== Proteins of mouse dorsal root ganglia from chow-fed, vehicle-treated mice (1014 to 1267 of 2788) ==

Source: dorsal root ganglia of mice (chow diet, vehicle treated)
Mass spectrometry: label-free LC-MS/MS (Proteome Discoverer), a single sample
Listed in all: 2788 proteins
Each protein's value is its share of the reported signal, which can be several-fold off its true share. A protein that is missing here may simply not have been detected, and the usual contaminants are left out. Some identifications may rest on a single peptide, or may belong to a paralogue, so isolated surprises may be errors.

rank	symbol	protein	abundance (ppm)
1014	Rcn1	Reticulocalbin-1	61
1015	Cpt1a	Carnitine O-palmitoyltransferase 1, liver isoform	61
1016	Ap3d1	AP-3 complex subunit delta-1	60
1017	Myl11	Myosin regulatory light chain 11	60
1018	Rexo2	Oligoribonuclease, mitochondrial	60
1019	Usp9x	Ubiquitin carboxyl-terminal hydrolase 9X	60
1020	Tmt1a	Methyltransferase like 7A1	60
1021	Apmap	Adipocyte plasma membrane-associated protein	60
1022	Osbpl3	Oxysterol-binding protein	60
1023	Macroh2a2	Core histone macro-H2A.2	59
1024	G3bp1	Ras GTPase-activating protein-binding protein 1	59
1025	Snap91	Clathrin coat assembly protein AP180	59
1026	Usp7	Ubiquitin carboxyl-terminal hydrolase 7	59
1027	Lmnb2	Lamin-B2	59
1028	Mfn1	Mitofusin-1	58
1029	Hnrnpr	Heterogeneous nuclear ribonucleoprotein Q	58
1030	Reep2	Receptor expression-enhancing protein 2	58
1031	Hibadh	3-hydroxyisobutyrate dehydrogenase, mitochondrial	58
1032	Acot9	Acyl-coenzyme A thioesterase 9, mitochondrial	58
1033	FAM120A	Constitutive coactivator of PPAR-gamma-like protein 1	58
1034	Fn1	Fibronectin	58
1035	Atp6v0d1	V-type proton ATPase subunit d 1	58
1036	Ctnnd1	Catenin delta 1	58
1037	Mthfd1	C-1-tetrahydrofolate synthase, cytoplasmic	58
1038	Rps23	Small ribosomal subunit protein uS12	58
1039	G3bp2	Ras GTPase-activating protein-binding protein 2	58
1040	Dnajc5	DnaJ homolog subfamily C member 5	58
1041	Myl1	Myosin light chain 1/3, skeletal muscle isoform	58
1042	Gatm	Glycine amidinotransferase, mitochondrial	58
1043	Ola1	Obg-like ATPase 1	58
1044	Dgkh	Diacylglycerol kinase eta	58
1045	Sgcd	Delta-sarcoglycan	58
1046	Hspa4l	Heat shock 70 kDa protein 4L	57
1047	Sec23a	Protein transport protein Sec23A	57
1048	Acp1	Low molecular weight phosphotyrosine protein phosphatase	57
1049	Lnpep	Leucyl-cystinyl aminopeptidase	57
1050	Ahcyl1	S-adenosylhomocysteine hydrolase-like protein 1	57
1051	Rpl24	Large ribosomal subunit protein eL24	57
1052	Mical1	[F-actin]-monooxygenase MICAL1	57
1053	Nampt	Nicotinamide phosphoribosyltransferase	57
1054	Dync1i1	Cytoplasmic dynein 1 intermediate chain 1	57
1055	Sms	Spermine synthase	57
1056	Stxbp6	Syntaxin-binding protein 6	57
1057	Aifm1	Apoptosis-inducing factor 1, mitochondrial	57
1058	Manf	Mesencephalic astrocyte-derived neurotrophic factor	57
1059	Slc25a25	Mitochondrial adenyl nucleotide antiporter SLC25A25	57
1060	Tars3	Threonine--tRNA ligase 2, cytoplasmic	57
1061	Lcn2	Lipocalin 2	57
1062	Lrpap1	Alpha-2-macroglobulin receptor-associated protein	56
1063	Drp2	Dystrophin related protein 2	56
1064	Atp6v1h	V-type proton ATPase subunit H	56
1065	Endod1	Endonuclease domain-containing 1 protein	56
1066	Aldh9a1	4-trimethylaminobutyraldehyde dehydrogenase	56
1067	Fxr1	RNA-binding protein FXR1	55
1068	Slc3a2	Amino acid transporter heavy chain SLC3A2	55
1069	Tmed4	Transmembrane emp24 domain-containing protein 4	55
1070	Myef2	Myelin expression factor 2	55
1071	Arpc4	Actin-related protein 2/3 complex subunit 4	55
1072	Hmgn5	High mobility group nucleosome-binding domain-containing protein 5	55
1073	Gnas	Guanine nucleotide-binding protein G(s) subunit alpha isoforms XLas	55
1074	Ndufb5	NADH dehydrogenase [ubiquinone] 1 beta subcomplex subunit 5, mitochondrial	55
1075	Copg2	Coatomer subunit gamma-2	55
1076	Asah1	Acid ceramidase	55
1077	Atxn10	Ataxin-10	55
1078	Habp4	Hyaluronic acid binding protein 4	54
1079	Ckap5	Cytoskeleton-associated protein 5	54
1080	Cab39	Calcium-binding protein 39	54
1081	Stoml2	Stomatin-like protein 2, mitochondrial	54
1082	Anxa3	Annexin A3	54
1083	Tagln	Transgelin	54
1084	Alyref	THO complex subunit 4	54
1085	Ighg2c	Immunoglobulin heavy constant gamma 2C	54
1086	Eea1	Early endosome antigen 1	53
1087	Fstl1	Follistatin-related protein 1	53
1088	Spag9	C-Jun-amino-terminal kinase-interacting protein 4	53
1089	Ank2	Ankyrin 2, brain	53
1090	Washc2	WASH complex subunit 2	53
1091	Eif3m	Eukaryotic translation initiation factor 3 subunit M	53
1092	Gmps	GMP synthase [glutamine-hydrolyzing]	53
1093	Atp1b2	Sodium/potassium-transporting ATPase subunit beta-2	53
1094	Bzw1	Basic leucine zipper and W2 domains 1	53
1095	Lrrc47	Leucine-rich repeat-containing protein 47	53
1096	Coro1a	Coronin-1A	53
1097	Ythdf1	YTH domain-containing family protein	53
1098	Fis1	Mitochondrial fission 1 protein	53
1099	Gstp1	Glutathione S-transferase P 1	52
1100	Sccpdh	Saccharopine dehydrogenase-like oxidoreductase	52
1101	Ranbp1	Ran-specific GTPase-activating protein	52
1102	Acyp2	Acylphosphatase-2	52
1103	Gsr	Glutathione reductase, mitochondrial	52
1104	Aak1	AP2-associated protein kinase 1	51
1105	Slc4a1	Band 3 anion transport protein	51
1106	Fkbp1a	peptidylprolyl isomerase	51
1107	Palm	Paralemmin-1	51
1108	Eftud2	116 kDa U5 small nuclear ribonucleoprotein component	51
1109	Purg	Purine-rich element-binding protein gamma	51
1110	Synj1	Synaptojanin-1	51
1111	Fdft1	Squalene synthase	51
1112	Arhgdib	Rho GDP-dissociation inhibitor 2	51
1113	Naxd	ATP-dependent (S)-NAD(P)H-hydrate dehydratase	51
1114	Dcps	m7GpppX diphosphatase	51
1115	Paics	Bifunctional phosphoribosylaminoimidazole carboxylase/phosphoribosylaminoimidazole succinocarboxamide synthetase	51
1116	Pgls	6-phosphogluconolactonase	50
1117	Ech1	Delta(3,5)-Delta(2,4)-dienoyl-CoA isomerase, mitochondrial	50
1118	Qdpr	Dihydropteridine reductase	50
1119	Psmb6	Proteasome subunit beta type-6	50
1120	Arrb1	Beta-arrestin-1	50
1121	Rps24	Small ribosomal subunit protein eS24	50
1122	Ermp1	Endoplasmic reticulum metallopeptidase 1	49
1123	Rtn3	Reticulon-3	49
1124	Txnrd1	Thioredoxin reductase 1, cytoplasmic	49
1125	Gphn	Gephyrin	49
1126	Impa1	Inositol monophosphatase 1	49
1127	Acta1	Actin, alpha skeletal muscle	49
1128	Myh10	Myosin-10	49
1129	Cd82	CD82 antigen	49
1130	Nploc4	Nuclear protein localization protein 4 homolog	49
1131	Hspb8	Heat shock protein beta-8	49
1132	Gcc2	GRIP and coiled-coil domain-containing protein 2	49
1133	Mat2a	S-adenosylmethionine synthase isoform type-2	49
1134	Cspg4	Chondroitin sulfate proteoglycan 4	49
1135	Clic4	Chloride intracellular channel protein 4	49
1136	Tnpo2	Transportin-2	49
1137	Hmox2	Heme oxygenase 2	49
1138	Srp72	Signal recognition particle subunit SRP72	49
1139	Hspa1b	Heat shock 70 kDa protein 1B	49
1140	Ehd3	EH domain-containing protein 3	49
1141	Marcksl1	MARCKS-related protein	48
1142	Nnt	NAD(P) transhydrogenase, mitochondrial	48
1143	Ndufb6	NADH dehydrogenase [ubiquinone] 1 beta subcomplex subunit 6	48
1144	Ctif	CBP80/20-dependent translation initiation factor	48
1145	Limch1	LIM and calponin homology domains 1	48
1146	Ppm1a	Protein phosphatase 1A	48
1147	Dnajc10	DnaJ homolog subfamily C member 10	48
1148	Ube2j1	Ubiquitin-conjugating enzyme E2 J1	48
1149	Aldh3a2	Aldehyde dehydrogenase	48
1150	Bcl2l13	Bcl-2-like protein 13	48
1151	Epdr1	Mammalian ependymin-related protein 1	48
1152	Gabarapl2	Gamma-aminobutyric acid receptor-associated protein-like 2	48
1153	Sbds	Ribosome maturation protein SBDS	47
1154	S100a11	Protein S100-A11	47
1155	Fam98a	Protein FAM98A	47
1156	Fgb	Fibrinogen beta chain	47
1157	Amph	Amphiphysin	47
1158	Lamtor3	Ragulator complex protein LAMTOR3	47
1159	Btf3	Transcription factor BTF3	47
1160	Stt3a	Dolichyl-diphosphooligosaccharide--protein glycosyltransferase subunit STT3A	46
1161	Prps1l3	Ribose-phosphate pyrophosphokinase 1	46
1162	Ugp2	UTP--glucose-1-phosphate uridylyltransferase	46
1163	Lxn	Latexin	46
1164	Ube2o	(E3-independent) E2 ubiquitin-conjugating enzyme UBE2O	46
1165	Ugt1a6	UDP-glucuronosyltransferase 1A6	46
1166	Rras	Ras-related protein R-Ras	46
1167	Mapre1	Microtubule-associated protein RP/EB family member 1	46
1168	Tmx3	Protein disulfide-isomerase TMX3	46
1169	Hmga1	High mobility group protein HMG-I/HMG-Y	46
1170	Vtn	Vitronectin	46
1171	Anp32b	Acidic leucine-rich nuclear phosphoprotein 32 family member B	46
1172	Ddah2	Putative hydrolase DDAH2	46
1173	Acot2	Acyl-coenzyme A thioesterase 2, mitochondrial	46
1174	Hint2	Adenosine 5'-monophosphoramidase HINT2	46
1175	Puf60	Poly(U)-binding-splicing factor PUF60	46
1176	Pudp	Pseudouridine-5'-phosphatase	46
1177	Snap47	Synaptosomal-associated protein 47	46
1178	Arl3	ADP-ribosylation factor-like protein 3	46
1179	Sntb1	Beta-1-syntrophin	45
1180	Cox7c	Cytochrome c oxidase subunit 7C, mitochondrial	45
1181	Sugt1	Protein SGT1 homolog	45
1182	Ubqln2	Ubiquilin-2	45
1183	Nes	Nestin	45
1184	Atxn2	Ataxin 2	45
1185	Gc	Vitamin D-binding protein	44
1186	Apoa4	Apolipoprotein A-IV	44
1187	Rheb	GTP-binding protein Rheb	44
1188	Sirt2	NAD-dependent protein deacetylase sirtuin-2	44
1189	Pygm	Glycogen phosphorylase, muscle form	44
1190	Niban2	Protein Niban 2	44
1191	Ctsz	Cathepsin Z	44
1192	Oxsr1	Serine/threonine-protein kinase OSR1	44
1193	Mtarc2	Mitochondrial amidoxime reducing component 2	43
1194	Tmem30a	Cell cycle control protein 50A	43
1195	Rdx	Radixin	43
1196	Psmb3	Proteasome subunit beta type-3	43
1197	Ndufa11	NADH dehydrogenase [ubiquinone] 1 alpha subcomplex subunit 11	43
1198	Dnajb2	DnaJ homolog subfamily B member 2	43
1199	Nsdhl	Sterol-4-alpha-carboxylate 3-dehydrogenase, decarboxylating	43
1200	Tmod1	Tropomodulin-1	43
1201	Huwe1	E3 ubiquitin-protein ligase HUWE1	43
1202	Gk	Glycerol kinase	43
1203	Dnpep	Aspartyl aminopeptidase	43
1204	Prrc2c	Protein PRRC2C	43
1205	Auh	AU RNA binding protein/enoyl-coenzyme A hydratase	42
1206	Me2	NAD-dependent malic enzyme, mitochondrial	42
1207	Ybx1	Y-box-binding protein 1	42
1208	Golga2	Golgin A2	42
1209	Nt5e	5'-nucleotidase	42
1210	Camk2a	calcium/calmodulin-dependent protein kinase	42
1211	Septin8	Septin 8	42
1212	Myo18a	Myosin XVIIIA	42
1213	Nolc1	Nucleolar and coiled-body phosphoprotein 1	42
1214	Agrn	Agrin	42
1215	Mthfd1l	Monofunctional C1-tetrahydrofolate synthase, mitochondrial	42
1216	Plaa	Phospholipase A-2-activating protein	42
1217	Anxa4	Annexin A4	41
1218	Itgav	Integrin alpha-V	41
1219	Cbr1	Carbonyl reductase [NADPH] 1	41
1220	Ndufa5	NADH dehydrogenase [ubiquinone] 1 alpha subcomplex subunit 5	41
1221	U2af2	Splicing factor U2AF 65 kDa subunit	41
1222	Lta4h	Leukotriene A-4 hydrolase	41
1223	Tsg101	Tumor susceptibility gene 101 protein	41
1224	Tom1	Target of myb1 trafficking protein	41
1225	Ppt1	Palmitoyl-protein thioesterase 1	41
1226	Git1	ARF GTPase-activating protein GIT1	40
1227	Gm49948	Predicted gene, 49948	40
1228	Serpinc1	Antithrombin-III	40
1229	Chchd6	MICOS complex subunit Mic25	40
1230	Rhot1	Mitochondrial Rho GTPase 1	40
1231	Pgp	Glycerol-3-phosphate phosphatase	40
1232	Atl3	Atlastin-3	40
1233	Pck2	Phosphoenolpyruvate carboxykinase	40
1234	Sec23ip	SEC23-interacting protein	39
1235	Inpp1	Inositol polyphosphate 1-phosphatase	39
1236	Cst3	Cystatin-C	39
1237	Ghitm	Growth hormone-inducible transmembrane protein	39
1238	Smarcc2	SWI/SNF complex subunit SMARCC2	39
1239	Rab18	Ras-related protein Rab-18	39
1240	Abcd3	ATP-binding cassette sub-family D member 3	39
1241	Des	Desmin	39
1242	Lypla2	Acyl-protein thioesterase 2	38
1243	Rbm8a	RNA-binding protein 8A	38
1244	Gng12	Guanine nucleotide-binding protein subunit gamma	38
1245	Tnks1bp1	182 kDa tankyrase-1-binding protein	38
1246	Cyrib	CYFIP-related Rac1 interactor B	38
1247	Get3	ATPase GET3	38
1248	Lrsam1	E3 ubiquitin-protein ligase LRSAM1	38
1249	Snx27	Sorting nexin-27	38
1250	Tm9sf3	Transmembrane 9 superfamily member 3	38
1251	Dpp7	Dipeptidyl peptidase 2	38
1252	Pacsin2	Protein kinase C and casein kinase substrate in neurons protein 2	38
1253	Ensa	Alpha-endosulfine	37
1254	Pdcd5	Programmed cell death protein 5	37
1255	Magi1	Membrane-associated guanylate kinase, WW and PDZ domain-containing protein 1	37
1256	Myo1c	Unconventional myosin-Ic	37
1257	Sh3glb2	Endophilin-B2	37
1258	Faf1	FAS-associated factor 1	37
1259	Acyp1	Acylphosphatase	37
1260	App	Amyloid-beta precursor protein	37
1261	Safb	Scaffold attachment factor B	37
1262	Dctn4	Dynactin subunit 4	37
1263	Col6a5	Collagen alpha-5(VI) chain	37
1264	Lsm8	U6 snRNA-associated Sm-like protein LSm8	37
1265	Eif3k	Eukaryotic translation initiation factor 3 subunit K	37
1266	Mrpl53	Large ribosomal subunit protein mL53	36
1267	Stat1	Signal transducer and activator of transcription	36